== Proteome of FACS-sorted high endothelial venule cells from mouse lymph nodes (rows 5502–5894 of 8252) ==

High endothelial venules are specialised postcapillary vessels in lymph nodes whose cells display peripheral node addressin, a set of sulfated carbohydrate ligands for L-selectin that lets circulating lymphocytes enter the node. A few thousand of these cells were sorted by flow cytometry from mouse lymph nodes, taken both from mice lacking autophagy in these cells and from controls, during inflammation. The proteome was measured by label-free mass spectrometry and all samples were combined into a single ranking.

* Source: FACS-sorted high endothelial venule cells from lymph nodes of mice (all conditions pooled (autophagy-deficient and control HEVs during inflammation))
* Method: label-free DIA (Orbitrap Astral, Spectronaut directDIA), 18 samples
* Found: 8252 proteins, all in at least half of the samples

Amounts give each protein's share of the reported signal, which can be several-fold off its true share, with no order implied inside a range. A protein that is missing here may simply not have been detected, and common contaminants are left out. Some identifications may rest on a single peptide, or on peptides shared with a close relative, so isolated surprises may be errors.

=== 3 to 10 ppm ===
* Aamp Angio-associated migratory protein
* Abcb10 ATP-binding cassette sub-family B member 10, mitochondrial
* Abcg1 ATP-binding cassette sub-family G member 1
* Acad11 Acyl-CoA dehydrogenase family member 11
* Acbd6 Acyl-CoA-binding domain-containing protein 6
* Actr6 Actin-related protein 6
* Actr8 Actin-related protein 8
* Adprm Manganese-dependent ADP-ribose/CDP-alcohol diphosphatase
* Aftph Aftiphilin
* Airim AFG2-interacting ribosome maturation factor
* Aldob Fructose-bisphosphate aldolase B
* Alg3 Dol-P-Man:Man(5)GlcNAc(2)-PP-Dol alpha-1,3-mannosyltransferase
* Alkbh6 Probable RNA/DNA demethylase ALKBH6
* Ankib1 Ankyrin repeat and IBR domain-containing protein 1
* Ankrd17 Ankyrin repeat domain-containing protein 17
* Apba3 Amyloid-beta A4 precursor protein-binding family A member 3
* Apbb1ip Amyloid beta A4 precursor protein-binding family B member 1-interacting protein
* Arhgap10 Rho GTPase-activating protein 10
* Arhgef5 Rho guanine nucleotide exchange factor 5
* Arid2 AT-rich interactive domain-containing protein 2
* Atg16l1 Autophagy-related protein 16-1
* Atm Serine-protein kinase ATM
* Atp7a Copper-transporting ATPase 1
* Atp9a Probable phospholipid-transporting ATPase IIA
* Atpaf2 ATP synthase mitochondrial F1 complex assembly factor 2
* Atxn1l Ataxin-1-like
* Atxn7l3b Ataxin-7-like protein 3B
* B3glct Beta-1,3-glucosyltransferase
* Bag4 BAG family molecular chaperone regulator 4
* Banp Protein BANP
* Baz1a Bromodomain adjacent to zinc finger domain protein 1A
* Bcas3 BCAS3 microtubule associated cell migration factor
* Brat1 Integrator complex assembly factor BRAT1
* Brd8 Bromodomain-containing protein 8
* C8b Complement component C8 beta chain
* Ca6 Carbonic anhydrase 6
* Ca7 Carbonic anhydrase 7
* Cacna2d1 Voltage-dependent calcium channel subunit alpha-2/delta-1
* Camsap2 Calmodulin-regulated spectrin-associated protein 2
* Casd1 N-acetylneuraminate (7)9-O-acetyltransferase
* Castor1 Cytosolic arginine sensor for mTORC1 subunit 1
* Cc2d1a Coiled-coil and C2 domain-containing protein 1A
* Cc2d1b Coiled-coil and C2 domain-containing protein 1B
* Ccdc137 Coiled-coil domain-containing protein 137
* Ccdc186 Coiled-coil domain-containing protein 186
* Ccdc91 Coiled-coil domain-containing protein 91
* Ccl19 C-C motif chemokine 19
* Ccm2l Cerebral cavernous malformations 2 protein-like
* Cd14 Monocyte differentiation antigen CD14
* Cd44 CD44 antigen
* Cd79a B-cell antigen receptor complex-associated protein alpha chain
* Cd79b B-cell antigen receptor complex-associated protein beta chain
* Cdh11 Cadherin-11
* Cdkn1c Cyclin-dependent kinase inhibitor 1C
* Cdkn2c Cyclin-dependent kinase 4 inhibitor C
* Cdr2l Cerebellar degeneration-related protein 2-like
* Cdyl2 Chromodomain Y-like protein 2
* Cep170 Centrosomal protein of 170 kDa
* Cep55 Centrosomal protein of 55 kDa
* Cep57 Centrosomal protein of 57 kDa
* Cfh Complement factor H
* Chchd1 Small ribosomal subunit protein mS37
* Chmp7 Charged multivesicular body protein 7
* Clip2 CAP-Gly domain-containing linker protein 2
* Cnep1r1 Nuclear envelope phosphatase-regulatory subunit 1
* Cnot10 CCR4-NOT transcription complex subunit 10
* Cnot11 CCR4-NOT transcription complex subunit 11
* Cntrl Centriolin
* COA4 Cytochrome c oxidase assembly factor 4 homolog, mitochondrial
* Cog8 Conserved oligomeric Golgi complex subunit 8
* Col11a1 Collagen alpha-1(XI) chain
* Colec12 Collectin-12
* Coq7 NADPH-dependent 3-demethoxyubiquinone 3-hydroxylase, mitochondrial
* Cplx2 Complexin-2
* Cpne2 Copine-2
* Crim1 Cysteine-rich motor neuron 1 protein
* Crot Peroxisomal carnitine O-octanoyltransferase
* Crtc3 CREB-regulated transcription coactivator 3
* Crybg1 Crystallin beta-gamma domain containing 1
* Csnk1g1 Casein kinase I isoform gamma-1
* Csrp3 Cysteine and glycine-rich protein 3
* Ctdnep1 CTD nuclear envelope phosphatase 1
* Custos Protein CUSTOS
* Cygb Cytoglobin
* Dapk2 Death-associated protein kinase 2
* Dbn1 Drebrin
* Dcp2 m7GpppN-mRNA hydrolase
* Ddx10 Probable ATP-dependent RNA helicase DDX10
* Ddx24 ATP-dependent RNA helicase DDX24
* Ddx55 ATP-dependent RNA helicase DDX55
* Desi1 Desumoylating isopeptidase 1
* Dgcr8 Microprocessor complex subunit DGCR8
* Dhx33 ATP-dependent RNA helicase DHX33
* Dipk1a Divergent protein kinase domain 1A
* Dmac2l ATP synthase subunit s, mitochondrial
* Dpp9 Dipeptidyl peptidase 9
* Dus2 tRNA-dihydrouridine(20) synthase [NAD(P)+]-like
* Ebf1 Transcription factor COE1
* Edem3 ER degradation-enhancing alpha-mannosidase-like protein 3
* Eif4e2 Eukaryotic translation initiation factor 4E type 2
* Eif4ebp1 Eukaryotic translation initiation factor 4E-binding protein 1
* Eif4enif1 Eukaryotic translation initiation factor 4E transporter
* Eipr1 EARP and GARP complex-interacting protein 1
* Elf1 ETS-related transcription factor Elf-1
* Elp4 Elongator complex protein 4
* Eps8 Epidermal growth factor receptor kinase substrate 8
* Esf1 ESF1 homolog
* Eva1b Protein eva-1 homolog B
* Evi5 Ecotropic viral integration site 5 protein
* Fam133b Protein FAM133B
* Fam171a1 Family with sequence similarity 171, member A1
* Fam241a Uncharacterized protein FAM241A
* Fam76a Protein FAM76A
* Fig4 Polyphosphoinositide phosphatase
* Folr2 Folate receptor beta
* Fsaf1 40S small subunit processome assembly factor 1
* Fuca2 Plasma alpha-L-fucosidase
* Gask1b Golgi-associated kinase 1B
* Gatad1 GATA zinc finger domain-containing protein 1
* Gemin2 Gem-associated protein 2
* Gm5938 Predicted gene 5938
* Gm6710 Predicted gene 14391
* Gnl2 Nucleolar GTP-binding protein 2
* Gnpnat1 Glucosamine 6-phosphate N-acetyltransferase
* Gorasp1 Golgi reassembly-stacking protein 1
* Gramd4 GRAM domain-containing protein 4
* Gtf2h4 General transcription factor IIH subunit 4
* Gtpbp8 GTP-binding protein 8
* Hal Histidine ammonia-lyase
* Hat1 Histone acetyltransferase type B catalytic subunit
* Hbs1l HBS1-like protein
* Helb DNA helicase B
* Hic1 Hypermethylated in cancer 1 protein
* Hirip3 HIRA-interacting protein 3
* Hoxa5 Homeobox protein Hox-A5
* Hoxd8 Homeobox protein Hox-D8
* Hspb8 Heat shock protein beta-8
* Iba57 Iron-sulfur cluster assembly factor IBA57, mitochondrial
* Ifi207 Interferon activated gene 207
* Ifit3b Interferon-induced protein with tetratricopeptide repeats 3B
* Igfals Insulin-like growth factor-binding protein complex acid labile subunit
* Igkv1-135 Immunoglobulin kappa variable 1-135
* Igkv6-23 Immunoglobulin kappa variable 6-23
* Ikbip Inhibitor of nuclear factor kappa-B kinase-interacting protein
* Ikzf5 Zinc finger protein Pegasus
* Impa2 Inositol monophosphatase 2
* Inpp4a Inositol polyphosphate-4-phosphatase type I A
* Itga4 Integrin alpha-4
* Itm2c Integral membrane protein 2C
* Jpt1 Jupiter microtubule associated homolog 1
* Kat2b Histone acetyltransferase KAT2B
* Kat6b Histone acetyltransferase KAT6B
* Kctd5 BTB/POZ domain-containing protein KCTD5
* Kdm5a Lysine-specific demethylase 5A
* Khdrbs3 KH domain-containing, RNA-binding, signal transduction-associated protein 3
* Khnyn Protein KHNYN
* Kiaa0513 Uncharacterized protein KIAA0513
* Kiaa0753 Protein moonraker
* Kif2c Kinesin-like protein KIF2C
* Klhl5 Kelch-like 5
* Krit1 Krev interaction trapped protein 1
* L2hgdh L-2-hydroxyglutarate dehydrogenase, mitochondrial
* Lactb2 Endoribonuclease LACTB2
* Lama3 Laminin subunit alpha-3
* Larp4b La-related protein 4B
* Lcp2 Lymphocyte cytosolic protein 2
* Ldb2 LIM domain-binding protein 2
* Llgl1 Lethal(2) giant larvae protein homolog 1
* Lpar6 Lysophosphatidic acid receptor 6
* Lrch4 Leucine-rich repeat and calponin homology domain-containing protein 4
* Lrrc32 Transforming growth factor beta activator LRRC32
* Ly75 Lymphocyte antigen 75
* Lyplal1 Lysophospholipase-like protein 1
* Mad2l1bp MAD2L1-binding protein
* Manbal Protein MANBAL
* Map3k20 Mitogen-activated protein kinase kinase kinase 20
* Mark3 MAP/microtubule affinity-regulating kinase 3
* Med1 Mediator of RNA polymerase II transcription subunit 1
* Med11 Mediator of RNA polymerase II transcription subunit 11
* Med16 Mediator of RNA polymerase II transcription subunit 16
* Med18 Mediator of RNA polymerase II transcription subunit 18
* Med25 Mediator of RNA polymerase II transcription subunit 25
* Med27 Mediator of RNA polymerase II transcription subunit 27
* Med28 Mediator of RNA polymerase II transcription subunit 28
* Mef2a Myocyte-specific enhancer factor 2A
* Mettl27 Methyltransferase like 27
* Mettl3 N(6)-adenosine-methyltransferase catalytic subunit METTL3
* Mettl9 Protein-L-histidine N-pros-methyltransferase
* Mgat5 Alpha-1,6-mannosylglycoprotein 6-beta-N-acetylglucosaminyltransferase A
* Mipep Mitochondrial intermediate peptidase
* Mki67 Proliferation marker protein Ki-67
* Mkrn2 E3 ubiquitin-protein ligase makorin-2
* Mlf2 Myeloid leukemia factor 2
* Mme Neprilysin
* Mmrn1 Multimerin-1
* Mob3a MOB kinase activator 3A
* Mov10 Putative helicase MOV-10
* Mphosph8 M-phase phosphoprotein 8
* Mrpl19 Large ribosomal subunit protein bL19m
* Mrpl48 Large ribosomal subunit protein mL48
* Mrpl51 Large ribosomal subunit protein mL51
* Mrps10 Small ribosomal subunit protein uS10m
* Mrps11 Small ribosomal subunit protein uS11m
* Mrps15 Small ribosomal subunit protein uS15m
* Msto1 Protein misato homolog 1
* Mthfd2 Bifunctional methylenetetrahydrofolate dehydrogenase/cyclohydrolase, mitochondrial
* Mtm1 Myotubularin
* Mtres1 Mitochondrial transcription rescue factor 1
* Mvk Mevalonate kinase
* Myo10 Unconventional myosin-X
* Myo1g Unconventional myosin-Ig
* Naa35 N-alpha-acetyltransferase 35, NatC auxiliary subunit
* Nab2 NGFI-A-binding protein 2
* Naip2 Baculoviral IAP repeat-containing protein 1b
* Ncor2 Nuclear receptor corepressor 2
* Nefh Neurofilament heavy polypeptide
* Nfrkb Nuclear factor related to kappa-B-binding protein
* Nhej1 Non-homologous end-joining factor 1
* Nop53 Ribosome biogenesis protein NOP53
* Notch4 Neurogenic locus notch homolog protein 4
* Npr2 Atrial natriuretic peptide receptor 2
* Nr2c2 Nuclear receptor subfamily 2 group C member 2
* Nrp2 Neuropilin-2
* Nsmce3 Non-structural maintenance of chromosomes element 3 homolog
* Ntpcr Cancer-related nucleoside-triphosphatase homolog
* Nubp2 Cytosolic Fe-S cluster assembly factor NUBP2
* Nudt12 NAD-capped RNA hydrolase NUDT12
* Oaf Out at first protein homolog
* Odf2 Outer dense fiber protein 2
* Ogfod3 2-oxoglutarate and iron-dependent oxygenase domain-containing protein 3
* Orc4 Origin recognition complex subunit 4
* Pals1 Protein PALS1
* Parl Presenilin-associated rhomboid-like protein, mitochondrial
* Parp2 Poly [ADP-ribose] polymerase 2
* Pcdh17 Protocadherin 17
* Pcf11 Pre-mRNA cleavage complex 2 protein Pcf11
* Pcolce Procollagen C-endopeptidase enhancer 1
* Pde1c Dual specificity calcium/calmodulin-dependent 3',5'-cyclic nucleotide phosphodiesterase 1C
* Pdf Peptide deformylase, mitochondrial
* Pdk2 [Pyruvate dehydrogenase (acetyl-transferring)] kinase isozyme 2, mitochondrial
* Pdrg1 p53 and DNA damage-regulated protein 1
* Pelo Protein pelota homolog
* Pet100 Protein PET100 homolog, mitochondrial
* Pex5 Peroxisomal targeting signal 1 receptor
* Pgghg Protein-glucosylgalactosylhydroxylysine glucosidase
* Phf20l1 PHD finger protein 20-like protein 1
* Pias4 E3 SUMO-protein ligase PIAS4
* Pigu GPI-anchor transamidase component PIGU
* Pir Pirin
* Plxna1 Plexin-A1
* Pnkd Probable thioesterase PNKD
* Prex1 Phosphatidylinositol 3,4,5-trisphosphate-dependent Rac exchanger 1 protein
* Prex2 Phosphatidylinositol 3,4,5-trisphosphate-dependent Rac exchanger 2 protein
* Prkcq Protein kinase C theta type
* Prkrip1 PRKR-interacting protein 1
* Prr3 Proline-rich protein 3
* Prune1 Exopolyphosphatase PRUNE1
* Psmg4 Proteasome assembly chaperone 4
* Ptk2b Protein-tyrosine kinase 2-beta
* Ptpn14 Tyrosine-protein phosphatase non-receptor type 14
* Ptpre Receptor-type tyrosine-protein phosphatase epsilon
* Pum2 Pumilio homolog 2
* Pus10 tRNA pseudouridine synthase Pus10
* Q3TTL0 Uncharacterized protein C3orf38 homolog
* Q3U6N9 UPF0488 protein C8orf33 homolog
* Q5EBG8 Uncharacterized protein C1orf50 homolog
* Q9CYI0 Protein Njmu-R1
* Qtrt2 Queuine tRNA-ribosyltransferase accessory subunit 2
* Rab2b Ras-related protein Rab-2B
* Rabggtb Geranylgeranyl transferase type-2 subunit beta
* Raet1d Retinoic acid early-inducible protein 1-delta
* Ramac RNA guanine-N7 methyltransferase activating subunit
* Ranbp9 Ran-binding protein 9
* Rassf2 Ras association domain-containing protein 2
* Rassf8 Ras association domain-containing protein 8
* Rb1 Retinoblastoma-associated protein
* Rbm12b1 RNA-binding protein 12B-A
* Rbm15b Putative RNA-binding protein 15B
* Rbm47 RNA-binding protein 47
* Retreg2 Reticulophagy regulator 2
* Rft1 Man(5)GlcNAc(2)-PP-dolichol translocation protein RFT1
* Rfx5 DNA-binding protein Rfx5
* Rin2 Ras and Rab interactor 2
* Rnf121 E3 ubiquitin ligase Rnf121
* Rnf14 E3 ubiquitin-protein ligase RNF14
* Rnf25 E3 ubiquitin-protein ligase RNF25
* Rngtt mRNA-capping enzyme
* Rnpc3 RNA-binding region-containing protein 3
* Rusf1 RUS family member 1
* Rybp RING1 and YY1-binding protein
* Sash3 SAM and SH3 domain-containing protein 3
* Sbf2 Myotubularin-related protein 13
* Sdad1 Protein SDA1 homolog
* Sdr9c7 Short-chain dehydrogenase/reductase family 9C member 7
* Sgms1 Phosphatidylcholine:ceramide cholinephosphotransferase 1
* Siae Sialate O-acetylesterase
* Sidt2 SID1 transmembrane family member 2
* Sin3b Paired amphipathic helix protein Sin3b
* Slc11a2 Natural resistance-associated macrophage protein 2
* Slc26a2 Sulfate transporter
* Slc2a3 Solute carrier family 2, facilitated glucose transporter member 3
* Slc39a14 Metal cation symporter ZIP14
* Slc66a2 Solute carrier family 66 member 2
* Smarcc1 SWI/SNF complex subunit SMARCC1
* Smarcd1 SWI/SNF-related matrix-associated actin-dependent regulator of chromatin subfamily D member 1
* Smc4 Structural maintenance of chromosomes protein 4
* Smc5 Structural maintenance of chromosomes protein 5
* Smc6 Structural maintenance of chromosomes protein 6
* Smpdl3b Acid sphingomyelinase-like phosphodiesterase 3b
* Sms Spermine synthase
* Sox17 Transcription factor SOX-17
* Spart Spartin
* Specc1l Cytospin-A
* Srpk2 SRSF protein kinase 2
* Ssh3 Protein phosphatase Slingshot homolog 3
* St6galnac2 Alpha-N-acetylgalactosaminide alpha-2,6-sialyltransferase 2
* Stk39 STE20/SPS1-related proline-alanine-rich protein kinase
* Stx17 Syntaxin-17
* Stxbp6 Syntaxin-binding protein 6
* Sulf1 Extracellular sulfatase Sulf-1
* Sumf1 Formylglycine-generating enzyme
* Sumo3 Small ubiquitin-related modifier 3
* Synrg Synergin gamma
* Syt7 Synaptotagmin-7
* Taf5l TAF5-like RNA polymerase II p300/CBP-associated factor-associated factor 65 kDa subunit 5L
* Taf9 Transcription initiation factor TFIID subunit 9
* Tank TRAF family member-associated NF-kappa-B activator
* Tax1bp1 Tax1-binding protein 1 homolog
* Tbc1d24 TBC1 domain family member 24
* Tbce Tubulin-specific chaperone E
* Tbrg1 Transforming growth factor beta regulator 1
* Ten1 CST complex subunit TEN1
* Tfe3 Transcription factor E3
* Tgfbrap1 Transforming growth factor-beta receptor-associated protein 1
* Themis2 Protein THEMIS2
* Tia1 Cytotoxic granule associated RNA binding protein TIA1
* Tm6sf1 Transmembrane 6 superfamily member 1
* Tmco3 Transmembrane and coiled-coil domain-containing protein 3
* Tmem106a Transmembrane protein 106A
* Tmem161a Transmembrane protein 161A
* Tmem168 Transmembrane protein 168
* Tmem186 Transmembrane protein 186
* Tmem205 Transmembrane protein 205
* Tmem223 Transmembrane protein 223
* Tmem86a Lysoplasmalogenase TMEM86A
* Tmem87b Transmembrane protein 87B
* Traf7 E3 ubiquitin-protein ligase TRAF7
* Trim2 Tripartite motif-containing protein 2
* Trim24 Transcription intermediary factor 1-alpha
* Trim32 E3 ubiquitin-protein ligase TRIM32
* Trio Triple functional domain protein
* Trmt1l tRNA (guanine(27)-N(2))-dimethyltransferase
* Tspan18 Tetraspanin-18
* Tspan2 Tetraspanin-2
* Tsr1 Pre-rRNA-processing protein TSR1 homolog
* Tubb4a Tubulin beta-4A chain
* Tusc3 Dolichyl-diphosphooligosaccharide--protein glycosyltransferase subunit TUSC3
* Ubap1 Ubiquitin-associated protein 1
* Ube2j2 Ubiquitin-conjugating enzyme E2 J2
* Ube2q1 Ubiquitin-conjugating enzyme E2 Q1
* Ube4b Ubiquitin conjugation factor E4 B
* Ubtd1 Ubiquitin domain-containing protein 1
* Unc13d Protein unc-13 homolog D
* Unk RING finger protein unkempt homolog
* Uqcc3 Ubiquinol-cytochrome-c reductase complex assembly factor 3
* Urm1 Ubiquitin-related modifier 1
* Uros Uroporphyrinogen-III synthase
* Usp12 Ubiquitin carboxyl-terminal hydrolase 12
* Usp24 Ubiquitin carboxyl-terminal hydrolase 24
* Vars2 Valine--tRNA ligase, mitochondrial
* Vav1 Proto-oncogene vav
* Vma12 Vacuolar ATPase assembly protein VMA12
* Vps13d Vacuolar protein sorting 13D
* Vps37c Vacuolar protein sorting-associated protein 37C
* Vps39 Vam6/Vps39-like protein
* Wdfy3 WD repeat and FYVE domain-containing protein 3
* Wdr20 WD repeat domain 20
* Wdr3 WD repeat-containing protein 3
* Yeats2 YEATS domain-containing protein 2
* Yif1a Protein YIF1A
* Zbtb7a Zinc finger and BTB domain-containing protein 7A
* Zdhhc18 Palmitoyltransferase ZDHHC18
* Zdhhc6 Palmitoyltransferase ZDHHC6
* Zer1 Protein zer-1 homolog
* Zfand2b AN1-type zinc finger protein 2B
* Zfand6 AN1-type zinc finger protein 6
* Zfp512b Zinc finger protein 512B
* Zfp871 Zinc finger protein 871
* Zfp91 E3 ubiquitin-protein ligase ZFP91
* Zfyve16 Zinc finger FYVE domain-containing protein 16
* Zmym3 Zinc finger MYM-type protein 3
* Zscan26 Zinc finger and SCAN domain-containing protein 26
* Zswim8 Zinc finger SWIM domain-containing protein 8